CHLRE_12g522550v5 – Kinesin-like protein, Chlamydomonas reinhardtii

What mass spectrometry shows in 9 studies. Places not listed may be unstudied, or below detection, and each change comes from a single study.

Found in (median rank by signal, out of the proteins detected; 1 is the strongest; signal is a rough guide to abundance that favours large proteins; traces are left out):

* cultured cells: #1500 of 3400 (7 studies, 800 to 3900)

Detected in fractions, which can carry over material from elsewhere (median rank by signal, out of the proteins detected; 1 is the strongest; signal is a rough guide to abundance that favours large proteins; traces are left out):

* cilia: #220 of 1100 (1 study)
* cultured cells, extracellular vesicles: #280 of 1400 (1 study)